== RTP3 Receptor-transporting protein 3, Homo sapiens ==

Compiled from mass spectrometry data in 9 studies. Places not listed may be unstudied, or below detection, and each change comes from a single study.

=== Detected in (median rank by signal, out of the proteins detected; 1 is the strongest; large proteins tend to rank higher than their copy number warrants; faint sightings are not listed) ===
- primary hepatocytes  #3100 of 5400 (2 studies, 2900 to 3200)
- hepatocytes  #3300 of 5200 (2 studies, 3100 to 3400)
- liver  #3600 of 6000 (5 studies, 2400 to 4000)